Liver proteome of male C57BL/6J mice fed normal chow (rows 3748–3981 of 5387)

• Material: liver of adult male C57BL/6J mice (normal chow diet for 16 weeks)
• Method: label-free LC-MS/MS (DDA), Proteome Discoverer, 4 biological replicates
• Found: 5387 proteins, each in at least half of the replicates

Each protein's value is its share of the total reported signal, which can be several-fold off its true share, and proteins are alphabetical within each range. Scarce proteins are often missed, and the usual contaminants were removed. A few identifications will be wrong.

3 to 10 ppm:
Gene	Accession	Protein name
Aars2	Q14CH7	Alanine--tRNA ligase, mitochondrial
Abcg5	Q7TSR8	ATP-binding cassette sub-family G member 5
Abhd2	Q9QXM0	Monoacylglycerol lipase ABHD2
AI182371	A2AS37	Expressed sequence AI182371
Alkbh3	A2AKV6	AlkB homolog 3, alpha-ketoglutarate-dependent dioxygenase
Als	Q9JIL0	Als splice variant 2
Ankzf1	J3QM81	Ankyrin repeat and zinc finger domain containing 1
Apcs	Q4JFI8	Pentraxin family member
Asap1	E9QN63	ArfGAP with SH3 domain, ankyrin repeat and PH domain1
Bloc1s3	Q5U5M8	Biogenesis of lysosome-related organelles complex 1 subunit 3
Bnip3	O55003	BCL2/adenovirus E1B 19 kDa protein-interacting protein 3
Ccdc12	Q8R344	Coiled-coil domain-containing protein 12
Cdk6	Q64261	Cyclin-dependent kinase 6
Cdo1	P60334	Cysteine dioxygenase type 1
Chm	A2AD03	Rab proteins geranylgeranyltransferase component A
Chn2	Q3V2R3	Chimaerin
Clcn7	F6SUM2	Chloride channel protein
Commd5	A0A0R4J0U7	COMM domain-containing protein 5
Cybc1	Q3TYS2	Cytochrome b-245 chaperone 1
Dguok	Q9QX60	Deoxyguanosine kinase, mitochondrial
Dhx30	Q99PU8	ATP-dependent RNA helicase DHX30
Dut	Q9CQ43	Deoxyuridine 5'-triphosphate nucleotidohydrolase
Dysf	A0A0N4SV63	Dysferlin
Eng	Q63961	Endoglin
Eny2	Q9JIX0	Transcription and mRNA export factor ENY2
Erbin	B2RUK2	Erbb2 interacting protein
F5	O88783	Coagulation factor V
Faim	Q3U119	Fas apoptotic inhibitory molecule 1
Fbxo7	Q3U7U3	F-box only protein 7
Fmo3	Q3UEN4	Flavin-containing monooxygenase
Fmr1	P35922	Fragile X messenger ribonucleoprotein 1
Fn3krp	Q8K274	Ketosamine-3-kinase
Fundc1	Q9DB70	FUN14 domain-containing protein 1
Galnt2	Q3UM52	Polypeptide N-acetylgalactosaminyltransferase
Gm20671	F6TVX7	phosphatidylserine decarboxylase
Gpr89	Q8BS95	Golgi pH regulator
Hikeshi	Q9DD02	Protein Hikeshi
Ibtk	Q6ZPR6	Inhibitor of Bruton tyrosine kinase
Ifitm2	Q99J93	Interferon-induced transmembrane protein 2
il6st	H6WCS3	Interleukin-6 signal transductor
Inhbc	P55104	Inhibin beta C chain
Irgq	Q8VIM9	Immunity-related GTPase family Q protein
Itga2b	B2RPR7	Integrin alpha 2b
Lemd3	D3YU56	LEM domain containing 3
Lmod1	Q3V0B5	WH2 domain-containing protein
Lrrc41	Q8K1C9	Leucine-rich repeat-containing protein 41
Lsm1	Q544C9	U6 snRNA-associated Sm-like protein LSm1
Luzp1	B7ZW89	Leucine zipper protein 1
Lyz2	P08905	Lysozyme C-2
Mast4	A0A668KMA1	non-specific serine/threonine protein kinase
Mcmbp	Q8R3C0	Mini-chromosome maintenance complex-binding protein
Me2	Q99KE1	NAD-dependent malic enzyme, mitochondrial
Mgat1	P27808	Alpha-1,3-mannosyl-glycoprotein 2-beta-N-acetylglucosaminyltransferase
Mgmt	P26187	Methylated-DNA--protein-cysteine methyltransferase
Micu2	Q8CD10	Calcium uptake protein 2, mitochondrial
Mlkl	Q9D2Y4	Mixed lineage kinase domain-like protein
Mme	Q61391	Neprilysin
Mtm1	Q9D4L1	Phosphatidylinositol-3,5-bisphosphate 3-phosphatase
Mxra7	Q9CZH7	Matrix-remodeling-associated protein 7
Myo1d	Q5SYD0	Unconventional myosin-Id
Nat8	Q9JIY7	N-acetyltransferase 8
Nat8f5	Q9QXS8	Probable N-acetyltransferase family 8 member 5
Necap2	Q3TBZ6	NECAP PHear domain-containing protein
Nectin1	Q9JKF6	Nectin-1
Nelfe	P19426	Negative elongation factor E
Nenf	Q9CQ45	Neudesin
Nop56	Q9D6Z1	Nucleolar protein 56
Nr3c1	P06537	Glucocorticoid receptor
Nudt3	Q9JI46	Diphosphoinositol polyphosphate phosphohydrolase 1
Nxf1	Q8BP60	Nuclear RNA export factor 1
Oga	Q9EQQ9	Protein O-GlcNAcase
Parp12	Q3U0S1	Protein mono-ADP-ribosyltransferase PARP12
Pdcd2	A0A0R4J0N5	Programmed cell death 2
Pdcl3	Q8BVF2	Phosducin-like protein 3
Pex10	B1AUE5	Peroxisome biogenesis factor 10
Phax	Q9JJT9	Phosphorylated adapter RNA export protein
Pi4kb	E9Q8A3	Phosphatidylinositol 4-kinase beta
Pigk	Q8BL63	GPI-anchor transamidase
Pik3r4	B2RXR2	non-specific serine/threonine protein kinase
Pml	A0A068EW80	Promyelocytic leukemia
Polr2e	Q80UW8	DNA-directed RNA polymerases I, II, and III subunit RPABC1
Ppp1r11	A5A4Y9	E3 ubiquitin-protein ligase PPP1R11
Ppwd1	Q8CEC6	Peptidylprolyl isomerase domain and WD repeat-containing protein 1
Prg4	Q9JM99	Proteoglycan 4
Proz	Q9CQW3	Vitamin K-dependent protein Z
Psmf1	A0A1S6GWI1	Proteasome inhibitor PI31 subunit
Pspc1	Q8R326	Paraspeckle component 1
Q9WVP2	Q9WVP2	Glucosidase II beta-subunit
Rab24	Q0PD31	Ras-related protein Rab-24
Rac2	Q05144	Ras-related C3 botulinum toxin substrate 2
Ralbp1	A6H6B3	RalA binding protein 1
Rbbp6	P97868	E3 ubiquitin-protein ligase RBBP6
Rbm33	Q9CXK9	RNA-binding protein 33
Renbp	A0A8Z1SL50	N-acylglucosamine 2-epimerase
Rfc2	Q9D0K3	AAA+ ATPase domain-containing protein
Rnf113a2	Q14B01	Ring finger protein 113A2
Rpap3	Q9D706	RNA polymerase II-associated protein 3
Sdr42e1	Q9D665	Short-chain dehydrogenase/reductase family 42E member 1
Sh3bp1	P55194	SH3 domain-binding protein 1
Shc1	P98083	SHC-transforming protein 1
Shroom1	Q5SX79	Protein Shroom1
Sigirr	Q9JLZ8	Single Ig IL-1-related receptor
Slc38a10	J3QNE8	Solute carrier family 38, member 10
Slc3a1	Q91WV7	Amino acid transporter heavy chain SLC3A1
Slc44a1	A2AMH4	Choline transporter-like protein
Smarca4	A0A0R4J170	SWI/SNF related, matrix associated, actin dependent regulator of chromatin, subfamily a, member 4
Smg6	P61406	Telomerase-binding protein EST1A
Snupn	Q80W37	Snurportin-1
Spast	Q9QYY8	Spastin
Srrm2	Q8BTI8	Serine/arginine repetitive matrix protein 2
Ssu72	Q9CY97	RNA polymerase II subunit A C-terminal domain phosphatase SSU72
Stambp	Q3TGB1	MPN domain-containing protein
Stard4	Q80SX0	StAR-related lipid transfer (START) domain containing 4
Stk3	Q9JI10	Serine/threonine-protein kinase 3
Strn3	Q9ERG2	Striatin-3
Tdrp	Q8C5P7	Testis development-related protein
Thumpd3	P97770	tRNA (guanine(6)-N(2))-methyltransferase THUMP3
Tmem126b	Q9D1R1	Complex I assembly factor TMEM126B, mitochondrial
Tmem87a	A2AQJ6	Transmembrane protein 87A
Trmt61a	Q80XC2	tRNA (adenine(58)-N(1))-methyltransferase catalytic subunit TRMT61A
Tsr2	Q8C8T8	Pre-rRNA-processing protein TSR2 homolog
Ttyh2	Q3TH73	Protein tweety homolog 2
Ubac2	Q8R1K1	Ubiquitin-associated domain-containing protein 2
Ubr2	Q3UPU3	E3 ubiquitin-protein ligase
Unc45a	A0A5K1VVS7	Unc-45 myosin chaperone A
Upf2	A2AT37	Regulator of nonsense transcripts 2
Vps11	Q91W86	Vacuolar protein sorting-associated protein 11 homolog
Vps33a	Q80XK7	Vacuolar protein sorting 33A (Yeast)
Vps51	Q3UVL4	Vacuolar protein sorting-associated protein 51 homolog
Wars2	Q9CYK1	Tryptophan--tRNA ligase, mitochondrial
Washc1	Q8VDD8	WASH complex subunit 1
Wdr48	Q8BH57	WD repeat-containing protein 48
Xpo6	Q924Z6	Exportin-6
Yif1b	Q9CX30	Protein YIF1B

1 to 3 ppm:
Gene	Protein id	Protein name
Aamp	J3QN89	Angio-associated migratory protein
Abcd4	O89016	Lysosomal cobalamin transporter ABCD4
Ado	Q6PDY2	2-aminoethanethiol dioxygenase
Adprh	Q3U5N4	ADP-ribosylarginine hydrolase
Ago1	A0A6I8MX18	Argonaute RISC catalytic subunit 1
Aqp11	Q8BHH1	Aquaporin-11
Arap1	Q4LDD4	Arf-GAP with Rho-GAP domain, ANK repeat and PH domain-containing protein 1
Arfgap3	A0A0R4J0T8	ADP-ribosylation factor GTPase activating protein 3
Arhgef11	Q68FM7	Rho guanine nucleotide exchange factor (GEF) 11
Arpin	Q9D0A3	Arpin
Bloc1s1	O55102	Biogenesis of lysosome-related organelles complex 1 subunit 1
Bola3	E9PX89	BolA-like 3 (E. coli)
Cars2	Q8BYM8	Probable cysteine--tRNA ligase, mitochondrial
Cep43	Q66JX5	Centrosomal protein 43
Cherp	G5E8I8	Calcium homeostasis endoplasmic reticulum protein
Chmp1b1	Q99LU0	Charged multivesicular body protein 1B1
Chuk	E9QNL4	Inhibitor of nuclear factor kappa-B kinase subunit alpha
Csnk2a2	Q545V8	Protein kinase domain-containing protein
Ctso	Q4QQL3	Cathepsin O
Cyp2b9	P12790	Cytochrome P450 2B9
Cyp2c39	Q6PER7	Cyp2c39 protein
Ddx23	D3Z0M9	RNA helicase
Dennd1a	Q8K382	DENN domain-containing protein 1A
Diaph2	K4PWM5	MDia3 isoform
Dock9	F8VPN7	Dedicator of cytokinesis 9
Etnk1	Q8BZY0	Ethanolamine kinase 1
F9	P16294	Coagulation factor IX
Fas	P25446	Tumor necrosis factor receptor superfamily member 6
Gbp6	A0A0G2JDV3	Guanylate-binding protein 6
Gmfg	Q9ERL7	Glia maturation factor gamma
Gpcpd1	Q8C0L9	Glycerophosphocholine phosphodiesterase GPCPD1
Hint3	Q9CPS6	Adenosine 5'-monophosphoramidase HINT3
Hk3	Q149C8	hexokinase
Hnf4a	P49698	Hepatocyte nuclear factor 4-alpha
Igkv4-55	A0A0B4J1I9	Immunoglobulin kappa variable 4-55
Ints4	Q8CIM8	Integrator complex subunit 4
Irgm2	A0A140LIF8	Immunity-related GTPase family M protein 2
Itgal	A0A8Q0Q4S2	Integrin alpha L
Larp7	I3PQW3	La-related protein 7
Lims1	A0A0R4J005	LIM and senescent cell antigen-like-containing domain protein
Map3k5	O35099	Mitogen-activated protein kinase kinase kinase 5
Mettl13	Q91YR5	eEF1A lysine and N-terminal methyltransferase
Mfsd1	Q9DC37	Lysosomal dipeptide transporter MFSD1
Mrpl57	Q9CQF8	Large ribosomal subunit protein mL63
Msi2	Q3TE41	RRM domain-containing protein
Mtrex	Q9CZU3	Exosome RNA helicase MTR4
Myo9b	E9PZW8	Myosin IXb
Naa16	Q9DBB4	N-alpha-acetyltransferase 16, NatA auxiliary subunit
Ndel1	Q9ERR1	Nuclear distribution protein nudE-like 1
Ndufab1	Q3TJG2	Acyl carrier protein
Nek9	Q69Z43	MKIAA1995 protein
Nfix	Q5CZY4	Nuclear factor 1
Notch2	O35516	Neurogenic locus notch homolog protein 2
Nucks1	Q80XU3	Nuclear ubiquitous casein and cyclin-dependent kinase substrate 1
Pank4	Q80YV4	4'-phosphopantetheine phosphatase
Pawr	Q925B0	PRKC apoptosis WT1 regulator protein
Pik3c2a	F8VPL2	Phosphatidylinositol-4-phosphate 3-kinase catalytic subunit type 2 alpha
Pip4p2	Q9CZX7	Type 2 phosphatidylinositol 4,5-bisphosphate 4-phosphatase
Ptk2b	K7QD41	non-specific protein-tyrosine kinase
Ptprj	E9Q4S7	protein-tyrosine-phosphatase
Q6YIY0	Q6YIY0	Gag protein
Q80WR5	Q80WR5	UPF0688 protein C1orf174 homolog
Rae1	Q8C570	mRNA export factor
Rint1	Q8BZ36	RAD50-interacting protein 1
Rnf123	Q5XPI3	E3 ubiquitin-protein ligase RNF123
Rnf126	Q3U3G2	RING-type E3 ubiquitin transferase
Rpusd3	Q14AI6	Mitochondrial mRNA pseudouridine synthase Rpusd3
Serf2	P84102	Small EDRK-rich factor 2
Slc30a7	Q9JKN1	Zinc transporter 7
Smyd5	Q3TYX3	Protein-lysine N-trimethyltransferase SMYD5
Snrpd1	P62315	Small nuclear ribonucleoprotein Sm D1
Sowahc	Q8C0J6	Ankyrin repeat domain-containing protein SOWAHC
Srp9	Q3UIK3	Signal recognition particle 9 kDa protein
Srpk1	Q3UB06	Protein kinase domain-containing protein
St6gal1	Q64685	Beta-galactoside alpha-2,6-sialyltransferase 1
Stx18	Q8VDS8	Syntaxin-18
Sugp1	Q8CH02	SURP and G-patch domain-containing protein 1
Sult1e1	Q8JZX7	Sulfotransferase
Sult2a1	P52843	Sulfotransferase 2A1
Tacc1	F8VQ95	Transforming, acidic coiled-coil containing protein 1
Tap2	P36371	Antigen peptide transporter 2
Tdrd7	A0A0A0MQD1	Tudor domain-containing protein 7
Thumpd1	Q99J36	THUMP domain-containing protein 1
Thyn1	Q91YJ3	Thymocyte nuclear protein 1
Tmem106b	Q80X71	Transmembrane protein 106B
Tmprss6	Q9DBI0	Transmembrane protease serine 6
Tmtc3	G5E8C4	dolichyl-phosphate-mannose--protein mannosyltransferase
Tomm6	Q9CQN3	Mitochondrial import receptor subunit TOM6 homolog
Trim56	A0A0R4J0Q6	Tripartite motif-containing 56
Trmt5	Q9D0C4	tRNA (guanine(37)-N(1))-methyltransferase
Ttc39b	Q8BYY4	Tetratricopeptide repeat protein 39B
Txlng	Q8BHN1	Gamma-taxilin
Ubp1	Q811S7	Upstream-binding protein 1
Usp25	A0A5F8MPP4	ubiquitinyl hydrolase 1
Vps52	A0A068BGT0	Vacuolar protein sorting-associated protein 52 homolog
Washc3	Q9CR27	WASH complex subunit 3
Wrnip1	Q91XU0	ATPase WRNIP1
Zfp947	Q0VAV0	Predicted gene, EG210853
Zfyve19	Q9DAZ9	Abscission/NoCut checkpoint regulator
Znrd2	P56873	Protein ZNRD2